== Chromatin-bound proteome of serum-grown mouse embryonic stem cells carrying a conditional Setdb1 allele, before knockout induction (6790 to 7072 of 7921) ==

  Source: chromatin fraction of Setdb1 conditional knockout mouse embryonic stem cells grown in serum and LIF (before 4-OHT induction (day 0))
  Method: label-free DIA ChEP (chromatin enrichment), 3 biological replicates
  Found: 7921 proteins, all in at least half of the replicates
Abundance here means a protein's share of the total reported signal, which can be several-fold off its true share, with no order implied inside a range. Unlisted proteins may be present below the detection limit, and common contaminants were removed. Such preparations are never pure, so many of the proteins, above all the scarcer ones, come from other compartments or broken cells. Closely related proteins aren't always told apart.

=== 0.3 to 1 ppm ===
Gene,Protein,Known location
2200002D01Rik,RIKEN cDNA 2200002D01 gene,
2410002F23Rik,RIKEN cDNA 2410002F23 gene,
Aagab,Alpha- and gamma-adaptin-binding protein p34,cytoplasm and cytosol
Abcc1,Multidrug resistance-associated protein 1,cell membrane and basolateral cell membrane
Abhd16a,Phosphatidylserine lipase ABHD16A,membrane
Adam19,Disintegrin and metalloproteinase domain-containing protein 19,membrane
Aftph,Aftiphilin,cytoplasm and perinuclear region
Agk,"Acylglycerol kinase, mitochondrial",mitochondrion
Ak2,"Adenylate kinase 2, mitochondrial",mitochondrion
Akap13,A-kinase anchor protein 13,cytoplasm and cytosol
Aktip,AKT-interacting protein,cytoplasm and cell membrane
Aldh1l2,Mitochondrial 10-formyltetrahydrofolate dehydrogenase,mitochondrion
Ap3s1,AP-3 complex subunit sigma-1,Golgi and cytoplasmic vesicle membrane
Ap4s1,AP-4 complex subunit sigma-1,Golgi
Ap5z1,AP-5 complex subunit zeta-1,cytoplasm and nucleus
Apbb1,Amyloid beta precursor protein binding family B member 1,cell membrane and cytoplasm
Apool,MICOS complex subunit Mic27,mitochondrion
Arfrp1,ADP-ribosylation factor-related protein 1,Golgi
Arhgap29,Rho GTPase-activating protein 29,
Arhgap39,Rho GTPase-activating protein 39,nucleus
Arhgef12,Rho guanine nucleotide exchange factor 12,cytoplasm and membrane
Arl15,ADP-ribosylation factor-like protein 15,
Arvcf,Splicing regulator ARVCF,cell junction and adherens junction
Asdurf,Asnsd1 upstream reading frame,
Atg14,Beclin 1-associated autophagy-related key regulator,cytoplasm and endoplasmic reticulum
Atp11b,Phospholipid-transporting ATPase IF,recycling endosome membrane and early endosome
Atp1b3,Sodium/potassium-transporting ATPase subunit beta-3,apical cell membrane and basolateral cell membrane
Atp5mf,"ATP synthase F(0) complex subunit f, mitochondrial",mitochondrion
Atp5mk,"ATP synthase F(0) complex subunit k, mitochondrial",mitochondrion
Bag2,BAG family molecular chaperone regulator 2,
Basp1,Brain acid soluble protein 1,cell membrane and cell projection
Bbs4,BBSome complex member BBS4,cytoplasm and cytoskeleton
Bfar,Bifunctional apoptosis regulator,endoplasmic reticulum
Bicd1,BICD cargo adaptor 1,
Bid,BH3-interacting domain death agonist,cytoplasm and mitochondrion
Bmp2k,BMP-2-inducible protein kinase,nucleus
Cblb,E3 ubiquitin-protein ligase CBL-B,cytoplasm
Cbx4,E3 SUMO-protein ligase CBX4,nucleus
Ccdc186,Coiled-coil domain-containing protein 186,
Ccdc34,Coiled-coil domain-containing protein 34,cell projection and cilium
Cdc42ep4,Cdc42 effector protein 4,endomembrane system and cytoplasm
Cdkl2,Cyclin-dependent kinase-like 2,cytoplasm and nucleus
Cep104,Centrosomal protein of 104 kDa,cell projection and cilium
Chac2,Putative glutathione-specific gamma-glutamylcyclotransferase 2,cytoplasm and cytosol
Chm,Rab proteins geranylgeranyltransferase component A 1,cytoplasm and cytosol
Ciao3,Cytosolic iron-sulfur assembly component 3,
Clcn2,Chloride channel protein 2,cell membrane and myelin membrane
Cldn4,Claudin-4,cell junction and tight junction
Clec16a,Protein CLEC16A,endosome membrane and lysosome
Cmc1,COX assembly mitochondrial protein homolog,mitochondrion
Cnot7,CCR4-NOT transcription complex subunit 7,nucleus and cytoplasm
Cops8,COP9 signalosome complex subunit 8,cytoplasm and nucleus
Cpeb4,Cytoplasmic polyadenylation element-binding protein 4,cytoplasm and cell projection
Cpne5,Copine-5,perikaryon and cell projection
Cripto,Teratocarcinoma-derived growth factor,cell membrane and secreted
Crot,Peroxisomal carnitine O-octanoyltransferase,peroxisome
Cthrc1,Collagen triple helix repeat-containing protein 1,secreted and extracellular space
Ctsz,Cathepsin Z,lysosome
Dcp1b,mRNA-decapping enzyme 1B,cytoplasm and nucleus
Dennd2b,DENN domain-containing protein 2B,cytoplasm and cell cortex
Det1,DET1 homolog,nucleus
Dgkd,Diacylglycerol kinase delta,cell membrane and membrane
Dmrt3,Doublesex- and mab-3-related transcription factor 3,nucleus
Dtwd2,tRNA-uridine aminocarboxypropyltransferase 2,nucleus and cytoplasm
Dus4l,tRNA-dihydrouridine(20a/20b) synthase [NAD(P)+]-like,
Edrf1,Erythroid differentiation-related factor 1,nucleus
Eef2kmt,Protein-lysine N-methyltransferase EEF2KMT,cytoplasm
Eif2ak1,Eukaryotic translation initiation factor 2-alpha kinase 1,cytoplasm
Elf4,ETS-related transcription factor Elf-4,nucleus and pml body
Epb41l3,Band 4.1-like protein 3,cytoplasm and cytoskeleton
Epcam,Epithelial cell adhesion molecule,lateral cell membrane and cell junction
Ephb3,Ephrin type-B receptor 3,cell membrane and cell projection
Eya1,Protein phosphatase EYA1,cytoplasm and nucleus
F10,Coagulation factor X,secreted
Faap20,Fanconi anemia core complex-associated protein 20,nucleus and chromosome
Fam185a,Protein FAM185A,
Farp1,"FERM, ARHGEF and pleckstrin domain-containing protein 1",cell membrane and synapse
Fbn1,Fibrillin-1,secreted and extracellular space
Fbxl14,F-box/LRR-repeat protein 14,cytoplasm
Fbxo7,F-box only protein 7,cytoplasm and nucleus
Fhip2b,FHF complex subunit HOOK-interacting protein 2B,
Fkbp15,FK506-binding protein 15,cytoplasm and cell projection
Focad,Focadhesin,cell junction and focal adhesion
Frmd6,FERM domain-containing protein 6,cytoplasm and cell membrane
Fzd7,Frizzled-7,cell membrane and endosome membrane
Gen1,Flap endonuclease GEN homolog 1,nucleus
Glipr2,Golgi-associated plant pathogenesis-related protein 1,Golgi
Gnaq,Guanine nucleotide-binding protein G(q) subunit alpha,cell membrane and Golgi
Gorab,RAB6-interacting golgin,cytoplasm and Golgi
Gpc4,Glypican-4,cell membrane and secreted
Gphn,Gephyrin,postsynaptic cell membrane and cell membrane
Gpsm1,G-protein-signaling modulator 1,cytoplasm and cytosol
Gss,Glutathione synthetase,
Hace1,E3 ubiquitin-protein ligase HACE1,Golgi and cytoplasm
Hddc2,5'-deoxynucleotidase HDDC2,
Hdx,Highly divergent homeobox,nucleus
Hoxc13,Homeobox protein Hox-C13,nucleus
Icmt,Protein-S-isoprenylcysteine O-methyltransferase,
Ifrd1,Interferon-related developmental regulator 1,
Ift57,Intraflagellar transport protein 57 homolog,cell projection and cilium
Ikbip,Inhibitor of nuclear factor kappa-B kinase-interacting protein,endoplasmic reticulum
Ildr1,Immunoglobulin-like domain-containing receptor 1,cell membrane and cell junction
Ilrun,Protein ILRUN,cytoplasm and nucleus
Itgb1bp1,Integrin beta-1-binding protein 1,nucleus and cytoplasm
Itgb4,Integrin beta-4,cell membrane and cell junction
Itm2c,Integral membrane protein 2C,lysosome and cell membrane
Itpkc,Inositol-trisphosphate 3-kinase C,nucleus and cytoplasm
Kctd15,BTB/POZ domain-containing protein KCTD15,nucleus
Kiaa2013,Uncharacterized protein KIAA2013,membrane
Kifap3,Kinesin-associated protein 3,
Kit,Mast/stem cell growth factor receptor Kit,cell membrane and cytoplasm
Klhl13,Kelch-like protein 13,
Kmt2e,Inactive histone-lysine N-methyltransferase 2E,chromosome and cytoplasm
Lamtor3,Ragulator complex protein LAMTOR3,late endosome membrane
Lcp1,Plastin-2,cytoplasm and cytoskeleton
Lef1,Lymphoid enhancer-binding factor 1,nucleus
Lgals9,Galectin-9,cytoplasm and nucleus
Limd2,LIM domain-containing protein 2,cytoplasm and nucleus
Lman2l,VIP36-like protein,endoplasmic reticulum and Golgi
Lmtk3,Serine/threonine-protein kinase LMTK3,membrane and cell projection
Lonp2,"Lon protease homolog 2, peroxisomal",peroxisome
Lrch2,Leucine-rich repeat and calponin homology domain-containing protein 2,
Lyst,Lysosomal-trafficking regulator,cytoplasm
Mab21L3,Protein mab-21-like 3,
Maged2,MAGE family member D2,
Malt1,Mucosa-associated lymphoid tissue lymphoma translocation protein 1 homolog,cytoplasm and perinuclear region
Map3k2,Mitogen-activated protein kinase kinase kinase 2,cytoplasm and nucleus
Mast2,non-specific serine/threonine protein kinase,
Mast3,Microtubule-associated serine/threonine-protein kinase 3,cytoplasm
Minpp1,Multiple inositol polyphosphate phosphatase 1,endoplasmic reticulum and secreted
Mitf,Microphthalmia-associated transcription factor,nucleus and cytoplasm
Mospd2,Motile sperm domain-containing protein 2,endoplasmic reticulum
Mrm1,"rRNA methyltransferase 1, mitochondrial",mitochondrion
Mrpl23,Large ribosomal subunit protein uL23m,mitochondrion
Mrps14,Small ribosomal subunit protein uS14m,mitochondrion
Msc,Musculin,nucleus
Mtch1,Mitochondrial carrier homolog 1,mitochondrion
Mterf1a/Mterf1b,"Transcription termination factor 1a, mitochondrial",mitochondrion
Mtss1,Protein MTSS 1,cytoplasm and cytoskeleton
Myadm,Myeloid-associated differentiation marker,membrane
Mydgf,Myeloid-derived growth factor,secreted and endoplasmic reticulum
Nagk,N-acetyl-D-glucosamine kinase,
Narf,Nuclear prelamin A recognition factor,nucleus
Nat9,Alpha/beta-tubulin-N-acetyltransferase 9,
Nbeal1,Neurobeachin like 1,
Ndufa8,NADH dehydrogenase [ubiquinone] 1 alpha subcomplex subunit 8,mitochondrion
Ndufs4,"NADH dehydrogenase [ubiquinone] iron-sulfur protein 4, mitochondrial",mitochondrion
Ndufs6,"NADH dehydrogenase [ubiquinone] iron-sulfur protein 6, mitochondrial",mitochondrion
Nf1,Neurofibromin,nucleus and nucleolus
Nkx6-2,NK6 homeobox 2,
Nphp4,Nephrocystin-4,cytoplasm and cytoskeleton
Nqo2,Ribosyldihydronicotinamide dehydrogenase [quinone],cytoplasm
Nrbf2,Nuclear receptor-binding factor 2,nucleus and cytoplasm
Nuak1,NUAK family SNF1-like kinase 1,nucleus and cytoplasm
Olig2,Oligodendrocyte transcription factor 2,nucleus and cytoplasm
Parp16,Protein mono-ADP-ribosyltransferase PARP16,endoplasmic reticulum
Pcolce,Procollagen C-endopeptidase enhancer 1,secreted
Pde5a,"cGMP-specific 3',5'-cyclic phosphodiesterase",
Pdf,"Peptide deformylase, mitochondrial",mitochondrion
Pdzd8,PDZ domain-containing protein 8,endoplasmic reticulum
Peli2,E3 ubiquitin-protein ligase pellino homolog,
Pex12,Peroxisome assembly protein 12,peroxisome
Phka2,"Phosphorylase b kinase regulatory subunit alpha, liver isoform",cell membrane
Phldb2,Pleckstrin homology-like domain family B member 2,cytoplasm and membrane
Pidd1,p53-induced death domain-containing protein 1,cytoplasm and nucleus
Plaat3,Phospholipase A and acyltransferase 3,cell membrane and cytoplasm
Plekhh2,Pleckstrin homology domain-containing family H member 2,cytoplasm and cytoskeleton
Plekho2,Pleckstrin homology domain-containing family O member 2,
Pls1,Plastin-1,cytoplasm and cell projection
Pnrc1,Proline-rich nuclear receptor coactivator 1,
Ppfibp2,Liprin-beta-2,
Ppp2r3c,Serine/threonine-protein phosphatase 2A regulatory subunit B'' subunit gamma,nucleus and cytoplasm
Ppp2r3d,Serine/threonine-protein phosphatase 2A regulatory subunit B'' subunit delta,
Prdm4,PR domain zinc finger protein 4,nucleus
Prr11,Proline-rich protein 11,cytoplasm
Ptpmt1,Phosphatidylglycerophosphatase and protein-tyrosine phosphatase 1,mitochondrion
Ptpn13,Tyrosine-protein phosphatase non-receptor type 13,
Pusl1,tRNA pseudouridine synthase-like 1,
Pygm,"Glycogen phosphorylase, muscle form",
Q9CRC3,UPF0235 protein C15orf40 homolog,
Q9D7E4,UPF0449 protein C19orf25 homolog,
Qprt,Nicotinate-nucleotide pyrophosphorylase [carboxylating],
Rab29,Ras-related protein Rab,
Rab3a,Ras-related protein Rab-3A,cytoplasm and cytosol
Rapgef6,Rap guanine nucleotide exchange factor (GEF) 6,
Rassf1,Ras association domain-containing protein 1,cytoplasm and cytoskeleton
Rbsn,Rabenosyn-5,cell membrane and early endosome membrane
Rc3h1,Roquin-1,cytoplasm and p-body
Rel,Proto-oncogene c-Rel,nucleus
Retreg3,Reticulophagy regulator 3,endoplasmic reticulum
Rgs10,Regulator of G-protein signaling 10,cytoplasm and cytosol
Rgs19,GAIP/RGS19 short isoform,
Rhox6,Homeobox protein PSX,
Ripk2,Receptor-interacting serine/threonine-protein kinase 2,cytoplasm and cell membrane
Rnf10,E3 ubiquitin-protein ligase RNF10,cytoplasm and nucleus
Rogdi,Protein rogdi homolog,nucleus and presynapse
Rpgrip1l,Protein fantom,cytoplasm and cytoskeleton
Rusf1,RUS family member 1,
Scoc,Short coiled-coil protein,Golgi and cytoplasm
Sdf2,Stromal cell-derived factor 2,secreted
Sdf2l1,Stromal cell-derived factor 2-like protein 1,endoplasmic reticulum
Sel1l,Protein sel-1 homolog 1,endoplasmic reticulum
Selenot,Thioredoxin reductase-like selenoprotein T,endoplasmic reticulum
Serhl,Serine hydrolase-like protein,cytoplasm and perinuclear region
Sfxn1,Sideroflexin-1,mitochondrion
Sgk3,Serine/threonine-protein kinase Sgk3,cytoplasmic vesicle and early endosome
Sh3bgrl2,SH3 domain-binding glutamic acid-rich-like protein 2,nucleus
Sh3pxd2a,SH3 and PX domain-containing protein 2A,cytoplasm and cell projection
Sigmar1,Sigma non-opioid intracellular receptor 1,nucleus and cytoplasmic vesicle
Slc12a9,Solute carrier family 12 member 9,cell membrane and lysosome
Slc25a11,Mitochondrial 2-oxoglutarate/malate carrier protein,mitochondrion
Slc25a17,Peroxisomal membrane protein PMP34,cytoplasm and peroxisome
Socs3,Suppressor of cytokine signaling 3,
Sp6,Transcription factor Sp6,nucleus
Spata6,Spermatogenesis-associated protein 6,secreted and cell projection
Ssh1,Protein phosphatase Slingshot homolog 1,cytoplasm and cytoskeleton
St14,Suppressor of tumorigenicity 14 protein homolog,membrane
Stil,SCL-interrupting locus protein homolog,cytoplasm and cytosol
Stk11ip,Serine/threonine-protein kinase 11-interacting protein,cytoplasm
Syde2,"Synapse defective 1, Rho GTPase, homolog 2 (C. elegans)",
Taok3,Serine/threonine-protein kinase TAO3,cytoplasm and cell membrane
Tatdn3,Putative deoxyribonuclease TATDN3,nucleus
Tbc1d23,TBC1 domain family member 23,Golgi and cytoplasmic vesicle
Tbc1d7,TBC1 domain family member 7,lysosome and cytoplasmic vesicle
Tbc1d8,TBC1 domain family member 8,
Tef,Thyrotroph embryonic factor,nucleus
Tep1,Telomerase protein component 1,nucleus and chromosome
Tgfbi,Transforming growth factor-beta-induced protein ig-h3,secreted and extracellular space
Tmed1,Transmembrane emp24 domain-containing protein 1,cell membrane and endoplasmic reticulum
Tmem183,Transmembrane protein 183,membrane
Tmem19,Transmembrane protein 19,membrane
Tnrc6b,Trinucleotide repeat-containing gene 6B protein,cytoplasm and p-body
Trappc1,Trafficking protein particle complex subunit 1,Golgi and endoplasmic reticulum
Ttc13,Tetratricopeptide repeat domain 13,
Ttl,Tubulin--tyrosine ligase,
Tyw3,tRNA wybutosine-synthesizing protein 3 homolog,
Ugp2,UTP--glucose-1-phosphate uridylyltransferase,cytoplasm
Usp21,Ubiquitin carboxyl-terminal hydrolase 21,cytoplasm and nucleus
Usp31,ubiquitinyl hydrolase 1,
Usp33,Ubiquitin carboxyl-terminal hydrolase 33,cytoplasm and perinuclear region
Usp6nl,USP6 N-terminal-like protein,Golgi and cytoplasmic vesicle
Uspl1,SUMO-specific isopeptidase USPL1,nucleus and cajal body
Uxs1,UDP-glucuronic acid decarboxylase 1,Golgi
Vkorc1l1,Vitamin K epoxide reductase complex subunit 1-like protein 1,endoplasmic reticulum
Vps13a,Intermembrane lipid transfer protein VPS13A,mitochondrion and endoplasmic reticulum
Vps26b,Vacuolar protein sorting-associated protein 26B,cytoplasm and membrane
Wdr91,WD repeat-containing protein 91,early endosome membrane and late endosome membrane
Zbtb5,Zinc finger and BTB domain-containing protein 5,nucleus
Zbtb8b,Zinc finger and BTB domain-containing protein 8B,nucleus
Zc2hc1c,Zinc finger C2HC domain-containing protein 1C,
Zcchc2,Zinc finger CCHC domain-containing protein 2,
Zer1,Protein zer-1 homolog,
Zfp1006,Zinc finger protein 1006,
Zfp341,Zinc finger protein 341,
Zfp420,Zfp420 protein,
Zfp451,Zfp451 protein,
Zfp61,Zinc finger protein 61,
Zfp619,Zinc finger protein 619,
Zfp68,Zinc finger protein 68,
Zfp688,Zinc finger protein 688,
Zfp94,Zinc finger protein 94,
Zfp953,Zinc finger protein 953,
Znf410,Zinc finger protein 410,nucleus and chromosome
Znf746,Zinc finger protein 746,cytoplasm and nucleus
Zzef1,"Zinc finger, ZZ-type with EF hand domain 1",

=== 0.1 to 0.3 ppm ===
Gene,Name,Known location
Atxn7l1,Ataxin 7-like 1,
Cdan1,Codanin-1,cytoplasm and nucleus
Cpne2,Copine-2,cytoplasm and nucleus
Dag1,Dystroglycan 1,secreted and extracellular space
Ext2,Exostosin-2,Golgi and endoplasmic reticulum
Foxred2,FAD-dependent oxidoreductase domain-containing protein 2,endoplasmic reticulum
Hypk,Huntingtin-interacting protein K,nucleus and cytoplasm
Map3k9,Mitogen-activated protein kinase kinase kinase 9,
Mrpl14,Large ribosomal subunit protein uL14m,mitochondrion
Mthfsl,5-formyltetrahydrofolate cyclo-ligase,
Mtmr6,"Phosphatidylinositol-3,5-bisphosphate 3-phosphatase MTMR6",cytoplasm and endoplasmic reticulum
Mtrf1l,"Peptide chain release factor 1-like, mitochondrial",mitochondrion
Pabir2,PABIR family member 2,
Peli1,E3 ubiquitin-protein ligase pellino homolog 1,chromosome
Q9CR55,UPF0547 protein C16orf87 homolog,
Rnf5,E3 ubiquitin-protein ligase RNF5,cell membrane and mitochondrion
Slc20a1,Sodium-dependent phosphate transporter 1,cell membrane
Tsc22d2,TSC22 domain family protein 2,